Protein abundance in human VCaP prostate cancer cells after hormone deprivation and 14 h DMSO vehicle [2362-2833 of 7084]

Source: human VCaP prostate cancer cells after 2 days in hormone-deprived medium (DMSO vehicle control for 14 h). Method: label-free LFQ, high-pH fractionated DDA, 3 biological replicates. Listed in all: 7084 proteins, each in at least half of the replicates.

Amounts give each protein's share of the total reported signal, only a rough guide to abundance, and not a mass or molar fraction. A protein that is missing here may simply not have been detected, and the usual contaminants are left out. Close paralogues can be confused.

Rank,Gene,Amount (ppm),Detected in
2362,ENSP00000408108.2,46,3/3
2363,CASK,46,3/3
2364,CASP3,46,3/3
2365,RAB3GAP1,46,3/3
2366,PPP1R10,46,3/3
2367,MLPH,46,3/3
2368,PRKACA,46,3/3
2369,VCPIP1,46,3/3
2370,CARS1,46,3/3
2371,DYNLL1,46,3/3
2372,ENSP00000283684.4,46,3/3
2373,MT-ND4,46,3/3
2374,DCAF13,45,3/3
2375,RPAP3,45,3/3
2376,ELOA,45,3/3
2377,SURF4,45,3/3
2378,WDR46,45,3/3
2379,CORO7,45,3/3
2380,NUFIP2,45,3/3
2381,TACC1,45,3/3
2382,GEMIN4,45,3/3
2383,LIN7C,45,3/3
2384,ATP9A,45,3/3
2385,TMED7,45,3/3
2386,NDUFA11,45,3/3
2387,ORC5,45,3/3
2388,SERF2,45,3/3
2389,UFD1,45,3/3
2390,PWP1,45,3/3
2391,HLTF,45,3/3
2392,NDUFV2,45,3/3
2393,HAT1,45,3/3
2394,METTL3,45,3/3
2395,ARPIN,45,3/3
2396,MRPL49,45,3/3
2397,APPL2,45,3/3
2398,METTL16,45,3/3
2399,CWC15,45,3/3
2400,OPA3,45,3/3
2401,MSH6,45,3/3
2402,VPS13A,45,3/3
2403,PAF1,45,3/3
2404,NAGK,45,3/3
2405,ITGB5,45,3/3
2406,NAAA,45,3/3
2407,SCARB1,44,3/3
2408,ENSP00000461879.1,44,3/3
2409,ETFDH,44,3/3
2410,BRD2,44,3/3
2411,DNAJC3,44,3/3
2412,PRRC1,44,3/3
2413,EMSY,44,3/3
2414,SALL2,44,3/3
2415,TDRKH,44,3/3
2416,MYL6B,44,3/3
2417,C11orf68,44,3/3
2418,HEXIM1,44,3/3
2419,POLR3A,44,3/3
2420,GLYR1,44,3/3
2421,MB,44,3/3
2422,LRCH1,44,3/3
2423,NPC2,44,3/3
2424,DCAF1,44,3/3
2425,DDX20,44,3/3
2426,VPS25,44,3/3
2427,UFM1,44,3/3
2428,DPM1,44,3/3
2429,DDX55,44,3/3
2430,ENSP00000481126.1,44,3/3
2431,TMX2,43,3/3
2432,ACADS,43,3/3
2433,ANKRD28,43,3/3
2434,ABCF2,43,3/3
2435,MAP1S,43,3/3
2436,EPDR1,43,3/3
2437,EHBP1L1,43,3/3
2438,AMPD2,43,3/3
2439,RNF214,43,3/3
2440,SNRPG,43,3/3
2441,BPNT1,43,3/3
2442,ZC3H11A,43,3/3
2443,STAM,43,3/3
2444,KLC4,43,3/3
2445,TMEM256,43,3/3
2446,DHCR24,43,3/3
2447,ENSP00000436783.2,43,3/3
2448,PAK1,43,3/3
2449,ATP5F1E,43,3/3
2450,RMDN1,43,3/3
2451,CLPB,43,3/3
2452,MRPL27,43,3/3
2453,ADD2,43,3/3
2454,WDR75,43,3/3
2455,POLD1,43,3/3
2456,ZMYM4,43,3/3
2457,EIF2AK4,43,3/3
2458,THBS1,43,3/3
2459,PRPF39,42,3/3
2460,ATXN10,42,3/3
2461,IRF2BP2,42,3/3
2462,KIF13B,42,3/3
2463,AATF,42,3/3
2464,TBL2,42,3/3
2465,ACOX3,42,3/3
2466,UBE2E2,42,3/3
2467,RTTN,42,2/3
2468,UQCC1,42,3/3
2469,LNPK,42,3/3
2470,ZCCHC8,42,3/3
2471,OCRL,42,3/3
2472,COPS7B,42,3/3
2473,SEC61B,42,3/3
2474,BOLA3,42,3/3
2475,SSH3,42,3/3
2476,UTP3,42,3/3
2477,XPC,42,3/3
2478,PPM1H,42,3/3
2479,DBR1,42,3/3
2480,MRPL43,42,3/3
2481,MAT2B,42,3/3
2482,PQBP1,42,3/3
2483,ATP6V1D,42,3/3
2484,AKAP8,42,3/3
2485,PHAX,42,3/3
2486,PLCG1,42,3/3
2487,SCYL2,42,3/3
2488,ZMYM2,42,3/3
2489,FKBP11,42,3/3
2490,SSR1,42,3/3
2491,AP2S1,42,3/3
2492,ESF1,42,3/3
2493,RRAGC,42,3/3
2494,NUDT9,42,3/3
2495,ARFIP2,42,3/3
2496,STARD3,42,3/3
2497,VKORC1L1,42,3/3
2498,NDUFS5,42,3/3
2499,CA12,41,3/3
2500,RALA,41,3/3
2501,ZW10,41,3/3
2502,TUBG1,41,3/3
2503,LIPA,41,3/3
2504,WDR48,41,3/3
2505,PALS1,41,3/3
2506,GTF3C2,41,3/3
2507,ELP2,41,3/3
2508,MRPL44,41,3/3
2509,PRKAA1,41,3/3
2510,GPHN,41,3/3
2511,KIAA1143,41,3/3
2512,SLC12A2,41,3/3
2513,ARL6IP5,41,3/3
2514,SSBP3,41,3/3
2515,BAG1,41,3/3
2516,ADRM1,41,3/3
2517,STRN4,41,3/3
2518,NELFE,41,3/3
2519,PDCL3,41,3/3
2520,GGA2,41,3/3
2521,EPS8L2,41,3/3
2522,NVL,41,3/3
2523,RRM1,41,3/3
2524,GNA11,41,3/3
2525,ALDH2,41,3/3
2526,RDH13,41,3/3
2527,NUP43,41,3/3
2528,BCS1L,41,3/3
2529,TMX1,41,3/3
2530,MRPL16,41,3/3
2531,SF3B4,41,3/3
2532,LYPLA2,40,3/3
2533,NPEPL1,40,3/3
2534,TRMT5,40,3/3
2535,PSMF1,40,3/3
2536,COPS7A,40,3/3
2537,HBS1L,40,3/3
2538,PFDN4,40,3/3
2539,TJP2,40,3/3
2540,NDUFC2/NDUFC2-KCTD14,40,3/3
2541,PGRMC1,40,3/3
2542,LZIC,40,3/3
2543,UBFD1,40,3/3
2544,MRPS31,40,3/3
2545,CLN6,40,3/3
2546,TOR1A,40,3/3
2547,CDK5RAP2,40,3/3
2548,CHMP2B,40,3/3
2549,WASHC4,40,3/3
2550,CNOT11,40,3/3
2551,RRAGA/RRAGB,40,3/3
2552,PTK2,40,3/3
2553,STAT1,40,3/3
2554,GTF3C3,40,3/3
2555,EXOC5,39,3/3
2556,MRRF,39,3/3
2557,MIX23,39,3/3
2558,GLTP,39,3/3
2559,NUDT2,39,3/3
2560,HPGD,39,3/3
2561,USP15,39,3/3
2562,EARS2,39,3/3
2563,PAIP1,39,3/3
2564,AKT1,39,3/3
2565,DDX10,39,3/3
2566,PPP1R2/PPP1R2B,39,3/3
2567,CNOT9,39,3/3
2568,LRRFIP2,39,3/3
2569,SFXN2,39,3/3
2570,OPLAH,39,3/3
2571,ERC1,39,3/3
2572,KDELR1,39,3/3
2573,TXLNA,39,3/3
2574,ABCB7,39,3/3
2575,ACOT2,39,3/3
2576,RRP15,39,3/3
2577,GRIPAP1,39,3/3
2578,CELF1,38,3/3
2579,AAAS,38,3/3
2580,EXD2,38,3/3
2581,PCK2,38,3/3
2582,TRIM24,38,3/3
2583,ATXN3,38,3/3
2584,NGDN,38,3/3
2585,CDK2,38,3/3
2586,FUCA2,38,3/3
2587,RCOR1,38,3/3
2588,RARS2,38,3/3
2589,ANP32E,38,3/3
2590,WASL,38,3/3
2591,WAC,38,3/3
2592,TRIM56,38,3/3
2593,SLC44A2,38,3/3
2594,RAI14,38,3/3
2595,CISD1,38,3/3
2596,C11orf54,38,3/3
2597,MLH1,38,3/3
2598,CD99,38,3/3
2599,WASHC2C,38,3/3
2600,SEH1L,38,3/3
2601,SMYD3,38,3/3
2602,CHMP4B,38,3/3
2603,SH3BGRL3,38,3/3
2604,DNAJC2,38,3/3
2605,UBE2Z,37,3/3
2606,SLC29A1,37,3/3
2607,RAB24,37,3/3
2608,CDC23,37,3/3
2609,UACA,37,3/3
2610,NKX3-1,37,3/3
2611,ATPAF1,37,3/3
2612,SF3B6,37,3/3
2613,FBLL1,37,3/3
2614,DCUN1D5,37,3/3
2615,MORC3,37,3/3
2616,FAM162A,37,3/3
2617,SMPDL3B,37,3/3
2618,UCHL3,37,3/3
2619,RRP7A,37,3/3
2620,SRGAP3,37,3/3
2621,MICAL3,37,3/3
2622,UGP2,37,3/3
2623,PRPF38B,37,3/3
2624,NCBP2,37,3/3
2625,FNTA,37,3/3
2626,GMDS,37,3/3
2627,MEX3D,37,2/3
2628,MTIF2,37,3/3
2629,STK3,37,3/3
2630,PIGT,37,3/3
2631,UBLCP1,37,3/3
2632,ZFPL1,37,3/3
2633,MYO5C,37,3/3
2634,GTF2F2,37,3/3
2635,GGPS1,37,3/3
2636,CRYZ,37,3/3
2637,TMEM106B,37,3/3
2638,PRKAR2B,37,3/3
2639,GIPC1,37,3/3
2640,ATP5IF1,37,3/3
2641,PYCR3,37,3/3
2642,POLR1C,37,3/3
2643,ARK2N,37,3/3
2644,PPP1R21,37,3/3
2645,ZMYM3,36,3/3
2646,WDR70,36,3/3
2647,DHRS4,36,3/3
2648,CISD2,36,3/3
2649,SLC4A7,36,3/3
2650,HLCS,36,3/3
2651,POLB,36,3/3
2652,METTL1,36,3/3
2653,YTHDC2,36,3/3
2654,WDR7,36,3/3
2655,DENR,36,3/3
2656,CCDC25,36,3/3
2657,PPCS,36,3/3
2658,FAHD1,36,3/3
2659,VPS16,36,3/3
2660,TMEM87A,36,3/3
2661,KHDRBS3,36,3/3
2662,PTK7,36,3/3
2663,TELO2,36,3/3
2664,FERMT1,36,3/3
2665,GNL2,36,3/3
2666,BAG5,36,3/3
2667,ACTR1A,36,3/3
2668,TJAP1,36,3/3
2669,MBLAC2,36,3/3
2670,NDUFAF4,36,3/3
2671,MAN2B1,36,3/3
2672,PPAN,36,3/3
2673,UTP11,36,3/3
2674,INTS14,36,3/3
2675,RHOT2,36,3/3
2676,FAM3C,36,3/3
2677,SYNJ2BP,36,3/3
2678,RTF2,36,3/3
2679,PPHLN1,36,3/3
2680,SCAF4,36,3/3
2681,NRDE2,36,3/3
2682,HM13,36,3/3
2683,MCAT,36,3/3
2684,DNAJC7,35,3/3
2685,RELCH,35,3/3
2686,SBNO1,35,3/3
2687,RFC2,35,3/3
2688,CHAMP1,35,3/3
2689,ACE,35,3/3
2690,GLMN,35,3/3
2691,STX12,35,3/3
2692,PPP2R5E,35,3/3
2693,SUN1,35,3/3
2694,AGO1,35,3/3
2695,GSK3A,35,3/3
2696,LTN1,35,3/3
2697,DDX50,35,3/3
2698,HDGFL3,35,3/3
2699,CNPY3,35,3/3
2700,ACOT13,35,3/3
2701,LSM2,35,3/3
2702,SLC12A7,35,3/3
2703,NR2F2/NR2F1,35,3/3
2704,POLRMT,35,3/3
2705,SMARCD1,35,3/3
2706,HSD17B8,35,3/3
2707,OVCA2,35,3/3
2708,MEN1,35,3/3
2709,SH3GL1,35,3/3
2710,LACTB,35,3/3
2711,MYO1E,35,3/3
2712,CXADR,35,3/3
2713,DIS3,35,3/3
2714,FAAH,34,3/3
2715,RBM42,34,3/3
2716,HIP1R,34,3/3
2717,APLP2,34,3/3
2718,TFIP11,34,3/3
2719,TOMM22,34,3/3
2720,CDK5,34,3/3
2721,TXNDC12,34,3/3
2722,FANCI,34,3/3
2723,NTPCR,34,3/3
2724,CLASP1,34,3/3
2725,HSPA14,34,3/3
2726,NUP88,34,3/3
2727,ERAP1,34,3/3
2728,ANAPC1,34,3/3
2729,IMPACT,34,3/3
2730,CAPN5,34,3/3
2731,POLI,34,3/3
2732,MINPP1,34,3/3
2733,CDS2,34,3/3
2734,ARL2,34,3/3
2735,SDAD1,34,3/3
2736,CUL4A,34,3/3
2737,RPP30,34,3/3
2738,CERT1,34,3/3
2739,WAPL,34,3/3
2740,WDR12,34,3/3
2741,POLE3,34,3/3
2742,EXOC6,34,3/3
2743,SUMF2,34,3/3
2744,RAB20,34,3/3
2745,ADSS2,34,3/3
2746,NOP10,34,3/3
2747,SLC4A1AP,34,3/3
2748,UBA5,34,3/3
2749,ABLIM1,34,3/3
2750,USP4,33,3/3
2751,ESRP2,33,3/3
2752,ZMAT2,33,3/3
2753,FTO,33,3/3
2754,C9orf78,33,3/3
2755,ENSP00000377236.5,33,3/3
2756,FAM114A2,33,3/3
2757,RTCA,33,3/3
2758,LSM4,33,3/3
2759,FAM76B,33,3/3
2760,ZBTB10,33,3/3
2761,VPS33A,33,3/3
2762,MKI67,33,3/3
2763,RBM33,33,3/3
2764,PRPSAP1,33,3/3
2765,TLK2,33,3/3
2766,VWA8,33,3/3
2767,MT-ND1,33,3/3
2768,UBXN1,33,3/3
2769,OXR1,33,3/3
2770,SCAF1,33,3/3
2771,SLC30A9,33,3/3
2772,GPALPP1,33,3/3
2773,AIF1L,33,3/3
2774,CLPTM1L,33,3/3
2775,AP1G2,33,3/3
2776,NCAPH,33,3/3
2777,GRWD1,33,3/3
2778,NFU1,33,3/3
2779,ORC2,33,3/3
2780,GCAT,33,3/3
2781,MED1,33,3/3
2782,ITCH,33,3/3
2783,RPS6KA1,33,3/3
2784,RAB3B,32,3/3
2785,EHMT1,32,3/3
2786,TLN2,32,3/3
2787,ARL6IP4,32,3/3
2788,STXBP3,32,3/3
2789,RBM22,32,3/3
2790,PBLD,32,3/3
2791,ADARB1,32,3/3
2792,SWAP70,32,3/3
2793,NDUFB3,32,3/3
2794,ENSP00000472569.1,32,3/3
2795,RBBP9,32,3/3
2796,GPN1,32,3/3
2797,AGRN,32,3/3
2798,UBXN4,32,3/3
2799,BRD8,32,3/3
2800,MAP2K4,32,3/3
2801,SHROOM2,32,3/3
2802,MAP2K6,32,3/3
2803,STAU2,32,3/3
2804,ARID1B,32,3/3
2805,MAGT1,32,3/3
2806,TBC1D4,32,3/3
2807,PRNP,32,3/3
2808,NOP16,32,3/3
2809,TIMM10,32,3/3
2810,CACNA2D1,32,3/3
2811,ERLEC1,32,3/3
2812,ADAM10,32,3/3
2813,MRPL46,32,3/3
2814,MT-ND5,32,3/3
2815,MED27,32,3/3
2816,ENSP00000465231.1,32,3/3
2817,NPTN,32,3/3
2818,GMEB2,32,3/3
2819,VPS28,32,3/3
2820,ARHGEF1,32,3/3
2821,CCDC93,32,3/3
2822,GAMT,32,3/3
2823,BAX,32,3/3
2824,SMAP,32,3/3
2825,MRPL10,32,3/3
2826,ECI2,32,3/3
2827,TWF2,32,3/3
2828,MAN1B1,31,3/3
2829,PPP3R1,31,3/3
2830,TMEM30A,31,3/3
2831,PPM1E,31,3/3
2832,RASAL2,31,3/3
2833,RAB18,31,3/3